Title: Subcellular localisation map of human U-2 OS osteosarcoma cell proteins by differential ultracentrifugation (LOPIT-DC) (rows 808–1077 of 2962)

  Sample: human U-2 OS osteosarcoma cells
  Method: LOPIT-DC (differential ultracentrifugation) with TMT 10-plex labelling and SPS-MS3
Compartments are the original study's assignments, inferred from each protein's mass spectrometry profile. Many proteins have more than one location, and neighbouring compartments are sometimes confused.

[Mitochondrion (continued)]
  COQ6 [Q9Y2Z9]
  COQ8B [Q96D53]
  COQ9 [O75208]
  CORO7 [P57737]: UniProt gives Golgi and cytoplasmic vesicle
  COX17 [Q14061]
  COX4I1 [P13073]
  COX5A [P20674]
  COX5B [P10606]
  COX6B1 [P14854]
  COX7A2L [O14548]
  CPOX [P36551]
  CPS1 [P31327]
  CPT2 [P23786]
  CRYZ [Q08257]: UniProt gives cytoplasm
  CS [O75390]
  CSRP1 [P21291]: UniProt gives nucleus
  CSRP2 [Q16527]: UniProt gives nucleus
  CYC1 [P08574]
  CYCS [P99999]
  DAP3 [P51398]
  DARS2 [Q6PI48]
  DBT [P11182]
  DCXR [Q7Z4W1]: UniProt gives membrane
  DDX28 [Q9NUL7]
  DECR1 [Q16698]
  DGLUCY [Q7Z3D6]
  DGUOK [Q16854]
  DHRS2 [Q13268]
  DHTKD1 [Q96HY7]
  DIABLO [Q9NR28]
  DLAT [P10515]
  DLD [P09622]
  DLST [P36957]
  DMAC2 [Q9NW81]
  DMAC2L [Q99766]
  DNAJA3 [Q96EY1]
  DNAJC11 [Q9NVH1]
  DNAJC19 [Q96DA6]
  DUT [P33316]
  EARS2 [Q5JPH6]
  ECHS1 [P30084]
  ECI1 [P42126]
  ECSIT [Q9BQ95]
  ERAL1 [O75616]
  ETFA [P13804]
  ETFB [P38117]
  ETFDH [Q16134]
  ETHE1 [O95571]
  EXD2 [Q9NVH0]
  EXOG [Q9Y2C4]
  FAHD1 [Q6P587]
  FAM136A [Q96C01]
  FASTKD2 [Q9NYY8]
  FASTKD5 [Q7L8L6]
  FDX1 [P10109]
  FDXR [P22570]
  FECH [P22830]
  FH [P07954]
  FOXRED1 [Q96CU9]
  FXN [Q16595]
  GADD45GIP1 [Q8TAE8]
  GATB [O75879]
  GATC [O43716]
  GATD3 [P0DPI2]
  GCDH [Q92947]
  GCSH [P23434]
  GDAP1 [Q8TB36]
  GFER [P55789]
  GFM1 [Q96RP9]
  GFM2 [Q969S9]
  GHITM [Q9H3K2]
  GK [P32189]
  GLRX5 [Q86SX6]
  GLS [O94925]
  GLUD1 [P00367]
  GOT2 [P00505]
  GPD2 [P43304]
  GPT2 [Q8TD30]
  GRPEL1 [Q9HAV7]
  GRPEL2 [Q8TAA5]
  GRSF1 [Q12849]
  GTPBP10 [A4D1E9]: UniProt gives nucleus and nucleolus
  GTPBP3 [Q969Y2]
  GTPBP6 [O43824]
  HADH [Q16836]
  HADHA [P40939]
  HADHB [P55084]
  HARS2 [P49590]
  HAX1 [O00165]
  HCCS [P53701]
  HDHD5 [Q9BXW7]
  HIBADH [P31937]
  HIBCH [Q6NVY1]
  HINT2 [Q9BX68]
  HK1 [P19367]
  HSCB [Q8IWL3]
  HSD17B10 [Q99714]
  HSD17B8 [Q92506]
  HSDL1 [Q3SXM5]
  HSPA9 [P38646]
  HSPD1 [P10809]
  HSPE1 [P61604]
  HTRA2 [O43464]
  IARS2 [Q9NSE4]
  IDH2 [P48735]
  IDH3A [P50213]
  IDH3B [O43837]
  ISCA2 [Q86U28]
  IVD [P26440]
  KGD4 [P82909]
  L2HGDH [Q9H9P8]
  LACTB [P83111]
  LARS2 [Q15031]
  LETM1 [O95202]
  LIMA1 [Q9UHB6]: UniProt gives cytoplasm and cell junction
  LONP1 [P36776]
  LRPPRC [P42704]
  LYRM2 [Q9NU23]
  MACROD1 [Q9BQ69]: UniProt gives nucleus
  MAIP1 [Q8WWC4]
  MAOA [P21397]
  MAOB [P27338]
  MAVS [Q7Z434]
  MCCC1 [Q96RQ3]
  MCCC2 [Q9HCC0]
  MCEE [Q96PE7]
  MCU [Q8NE86]
  MDH2 [P40926]
  ME2 [P23368]
  MECR [Q9BV79]
  METTL15 [A6NJ78]
  MFN1 [Q8IWA4]
  MFN2 [O95140]
  MGME1 [Q9BQP7]
  MGST3 [O14880]
  MICU1 [Q9BPX6]
  MICU2 [Q8IYU8]
  MIPEP [Q99797]
  MMUT [P22033]
  MRM1 [Q6IN84]
  MRM3 [Q9HC36]
  MRPL1 [Q9BYD6]
  MRPL11 [Q9Y3B7]
  MRPL12 [P52815]
  MRPL13 [Q9BYD1]
  MRPL14 [Q6P1L8]
  MRPL15 [Q9P015]
  MRPL16 [Q9NX20]
  MRPL17 [Q9NRX2]
  MRPL18 [Q9H0U6]
  MRPL19 [P49406]
  MRPL2 [Q5T653]
  MRPL21 [Q7Z2W9]
  MRPL22 [Q9NWU5]
  MRPL24 [Q96A35]
  MRPL3 [P09001]
  MRPL35 [Q9NZE8]
  MRPL37 [Q9BZE1]
  MRPL38 [Q96DV4]
  MRPL39 [Q9NYK5]
  MRPL40 [Q9NQ50]
  MRPL44 [Q9H9J2]
  MRPL45 [Q9BRJ2]
  MRPL46 [Q9H2W6]
  MRPL48 [Q96GC5]
  MRPL49 [Q13405]
  MRPL50 [Q8N5N7]
  MRPL53 [Q96EL3]
  MRPL58 [Q14197]
  MRPL9 [Q9BYD2]
  MRPS11 [P82912]
  MRPS15 [P82914]
  MRPS18A [Q9NVS2]
  MRPS18B [Q9Y676]
  MRPS2 [Q9Y399]
  MRPS22 [P82650]
  MRPS23 [Q9Y3D9]
  MRPS25 [P82663]
  MRPS26 [Q9BYN8]
  MRPS27 [Q92552]
  MRPS28 [Q9Y2Q9]
  MRPS30 [Q9NP92]
  MRPS31 [Q92665]
  MRPS34 [P82930]
  MRPS35 [P82673]
  MRPS5 [P82675]
  MRPS7 [Q9Y2R9]
  MRPS9 [P82933]
  MRRF [Q96E11]
  MT-ATP6 [P00846]
  MTCH1 [Q9NZJ7]
  MTCH2 [Q9Y6C9]
  MTFP1 [Q9UDX5]
  MTG1 [Q9BT17]
  MTHFD1L [Q6UB35]
  MTHFD2 [P13995]
  MTIF2 [P46199]
  MTIF3 [Q9H2K0]
  MTNAP1 [Q9BSJ5]
  MTPAP [Q9NVV4]
  MTRF1L [Q9UGC7]
  MTX1 [Q13505]
  MTX2 [O75431]
  MYO19 [Q96H55]
  NADK2 [Q4G0N4]
  NARS2 [Q96I59]
  NDUFA10 [O95299]
  NDUFA12 [Q9UI09]
  NDUFA13 [Q9P0J0]
  NDUFA2 [O43678]
  NDUFA4 [O00483]
  NDUFA5 [Q16718]
  NDUFA7 [O95182]
  NDUFA8 [P51970]
  NDUFA9 [Q16795]
  NDUFAF2 [Q8N183]
  NDUFAF3 [Q9BU61]
  NDUFAF7 [Q7L592]
  NDUFB10 [O96000]
  NDUFB3 [O43676]
  NDUFB4 [O95168]
  NDUFB5 [O43674]
  NDUFB6 [O95139]
  NDUFB7 [P17568]
  NDUFB8 [O95169]
  NDUFB9 [Q9Y6M9]
  NDUFC2 [O95298]
  NDUFS1 [P28331]
  NDUFS2 [O75306]
  NDUFS3 [O75489]
  NDUFS4 [O43181]
  NDUFS6 [O75380]
  NDUFS7 [O75251]
  NDUFV1 [P49821]
  NDUFV2 [P19404]
  NDUFV3 [P56181]
  NEXN [Q0ZGT2]: UniProt gives cytoplasm and cytoskeleton
  NFS1 [Q9Y697]
  NFU1 [Q9UMS0]
  NIPSNAP1 [Q9BPW8]
  NIPSNAP2 [O75323]
  NME4 [O00746]
  NNT [Q13423]
  NOA1 [Q8NC60]
  NT5DC2 [Q9H857]: UniProt gives cytoplasm
  NT5DC3 [Q86UY8]
  NUBPL [Q8TB37]
  NUDT8 [Q8WV74]
  OAT [P04181]
  OCIAD1 [Q9NX40]: UniProt gives endosome
  OGDH [Q02218]
  OGDHL [Q9ULD0]
  OPA1 [O60313]
  OPA3 [Q9H6K4]
  OSGEPL1 [Q9H4B0]
  OXA1L [Q15070]
  OXCT1 [P55809]
  OXSM [Q9NWU1]
  PC [P11498]
  PCCA [P05165]
  PCCB [P05166]
  PCK2 [Q16822]
  PCNX2 [A6NKB5]: UniProt gives membrane
  PDHA1 [P08559]
  PDHB [P11177]
  PDHX [O00330]
  PDP1 [Q9P0J1]
  PDPR [Q8NCN5]
  PHB1 [P35232]
  PHB2 [Q99623]